Title: RIPK4, Receptor-interacting serine/threonine-protein kinase 4 in Homo sapiens

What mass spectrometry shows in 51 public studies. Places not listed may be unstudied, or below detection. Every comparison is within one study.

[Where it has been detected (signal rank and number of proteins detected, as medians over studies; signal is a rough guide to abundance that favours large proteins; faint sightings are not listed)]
AGS cells  no. 2000 of 5200 (2 studies, 1900 to 2000)
A-498 cells  no. 3300 of 7400 (1 study)
GAMG cells  no. 3400 of 7400 (1 study)
MIA PaCa-2 cells  no. 3300 of 7000 (1 study)
H4 cells  no. 3200 of 5100 (1 study)
mesenchymal stem cells  no. 3900 of 6800 (1 study)
prostate cancer cells  no. 4400 of 8400 (2 studies, 3600 to 5200)
HCT116 cells  no. 4900 of 9600 (2 studies, 3200 to 6500)
urothelial cells (Homo sapiens with BK polyomavirus)  no. 4500 of 7500 (1 study)
HEK293 cells  no. 4500 of 7700 (2 studies, 3400 to 5600)
urothelial cells  no. 4500 of 7500 (1 study)
Merkel cell carcinoma xenograft tumor (Homo sapiens with Mus musculus)  no. 5400 of 11000 (1 study)
HPAC cells  no. 4200 of 6100 (1 study)
renal proximal tubular epithelial cells (Homo sapiens with BK polyomavirus)  no. 4700 of 7500 (1 study)
renal proximal tubular epithelial cells  no. 4700 of 7500 (1 study)
colorectal tumor  no. 5400 of 10000 (1 study)
MDA-MB-468 cells  no. 5800 of 11000 (1 study)
hESC-derived organoids  no. 4800 of 7200 (1 study)
PANC-1 cells  no. 4800 of 7200 (4 studies, 3300 to 5400)
iPSC-derived cardiomyocytes  no. 6200 of 11000 (1 study)
PC-3 cells  no. 5300 of 7700 (2 studies, 4400 to 6100)
LM2 cells  no. 5200 of 7400 (1 study)
melanoma cells  no. 5200 of 7400 (1 study)
MDA-MB-231 cells  no. 5800 of 9300 (3 studies, 2900 to 5900)
KYSE-270 cells  no. 5600 of 8300 (1 study)
PSN1 cells  no. 5900 of 8900 (1 study)
Huh7 cells  no. 6700 of 11000 (1 study)
SK-MEL-28 cells  no. 7300 of 11000 (1 study)

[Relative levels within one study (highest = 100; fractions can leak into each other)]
kidney cancer cell lines 100, esophagus cancer cell lines 91, stomach cancer cell lines 84, skin cancer cell lines 74, down to pleura cancer cell lines 27
MDA-MB-157 cells 100, HCC1143 cells 95, SUM149PT cells 84, HCC38 cells 74, down to T47D cells 34
HCC2157 cells 100, HCC1599 cells 95, MDA-MB-468 cells 76, BT-549 cells 68, down to MDA-MB-453 cells 51
PANC-1 cells 100, HPAC cells 55, MIA PaCa-2 cells 8, AsPC-1 cells 4, down to SW1990 cells 1

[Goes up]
primary normal human bronchial epithelial cells (NHBE) grown in culture; SARS-CoV infection vs mock, both vehicle-treated: 1.7-fold (n=6)
human DLD-1 colorectal cancer cells; WEHI-092 (10 µM, 6 h) vs DMSO: quantified only in WEHI-092 6 h (n=5)
human DLD-1 colorectal adenocarcinoma cells; WEHI-092 (6 h) vs DMSO: quantified only in WEHI-092 6 h (n=5)
human HEK293T cells; MLN4924 (2 µM, 24 h) vs DMSO: 1.5-fold (n=3)
induced hepatocytes differentiated from human iPSCs in culture vs human induced pluripotent stem cells; induced hepatocytes vs iPSCs, both control: 1.6-fold (n=5)
human induced pluripotent stem cells differentiated into keratinocytes in culture; passage 0 vs day 17 of differentiation: 1.8-fold (n=5)
human Ff-I01 iPSCs differentiated into hepatocyte-like cells in 2D culture; day 4 of differentiation vs day 0 iPSCs: 3.1-fold (n=2)
human Ff-I01 iPSCs differentiated into hepatocyte-like cells in 2D culture; day 7 of differentiation vs day 0 iPSCs: 2.6-fold (n=3)
human Ff-I01 iPSCs differentiated into hepatocyte-like cells in 2D culture; day 9 of differentiation vs day 0 iPSCs: 3.5-fold (n=3)
human Ff-I01 iPSCs differentiated into hepatocyte-like cells in 2D culture; day 11 of differentiation vs day 0 iPSCs: 3.9-fold (n=3); this study has 3 more such comparisons
Mel-167 circulating melanoma tumor cell line with doxycycline-inducible CTTN shRNA; doxycycline-induced CTTN knockdown vs uninduced: 2.3-fold (n=3)
primary proximal tubular epithelial cells cultured from human kidney; hypoxia (1% O2, 24 h) vs normoxia (20% O2, 24 h): 1.4-fold (n=3)

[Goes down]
human 22Rv1 prostate cancer cells vs human RWPE-1 benign prostate epithelial cells; 22Rv1 prostate cancer cells vs benign RWPE-1 cells, both in MEM: 11-fold (n=3)
primary normal human bronchial epithelial cells (NHBE) grown in culture; SARS-CoV-2 infection vs mock, both vehicle-treated: 2.7-fold (n=6)
human HepG2 hepatoma cells; acetaminophen plus interleukin-6 vs interleukin-6 alone: 2.4-fold (n=3)
human HepG2 hepatoma cells; diclofenac vs DMSO vehicle: 1.7-fold (n=3)
human iPSC-derived cells carrying doxycycline-inducible NGN2, cultured feeder-free; day 7 of neuronal induction vs undifferentiated iPSCs: quantified only in iPSC (n=3)
human iPSC-derived cells carrying doxycycline-inducible NGN2, cultured feeder-free; day 14 of neuronal induction vs undifferentiated iPSCs: quantified only in iPSC (n=3)
human LNCaP prostate cancer cells vs human RWPE-1 benign prostate epithelial cells; LNCaP prostate cancer cells vs benign RWPE-1 cells, both in MEM: 9.4-fold (n=3)
human NCI-H1944 lung adenocarcinoma cells; IFN-γ (48 h) vs no IFN-γ, both with negative control siRNA: 1.4-fold (n=3)
human PaTu-8902 pancreatic cancer cells; 5 uM brequinar (7 days) vs DMSO: 1.5-fold (n=3)
human PC3 prostate cancer cells vs human RWPE-1 benign prostate epithelial cells; PC3 prostate cancer cells vs benign RWPE-1 cells, both in MEM: 2.8-fold (n=3)
primary human hepatocytes in culture; interleukin-6 plus diclofenac vs interleukin-6 alone (6 h): 2.6-fold (n=3)
human RWPE-1 benign prostate epithelial cells; KSFM vs MEM culture medium in RWPE-1 cells: 2.3-fold (n=3)
human SUM159 breast cancer cells; MZ1-resistant vs parental: 2-fold (n=4)

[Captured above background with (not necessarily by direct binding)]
anti-FLAG pull-downs from human Flp-In T-REx HEK293 cells inducibly expressing V5-FLAG-tagged GCase or empty vector; wild-type GCase pull-down vs empty vector control: 4.1-fold (n=2)

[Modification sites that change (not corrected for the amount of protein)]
S415 phosphorylation (P57078): human PANC-1 pancreatic carcinoma cells; vvDD-IL2 vaccinia virus infection vs mock: 1.3-fold lower (n=4)
S438 phosphorylation (P57078): human BT-474 cells; 10% serum (10 min) vs untreated: 20-fold lower (n=4)
S438 phosphorylation (P57078): human DLD-1 cells; 10% serum (10 min) vs untreated: 16-fold lower (n=4)
S438 phosphorylation (P57078): human PANC-1 pancreatic carcinoma cells; vvDD-IL2 vaccinia virus infection vs mock: 1.5-fold lower (n=4)
S438 phosphorylation (P57078): human pancreatic ductal adenocarcinoma cells; copanlisib plus subasumstat (24 h) vs vehicle control (24 h): 2-fold higher (n=3)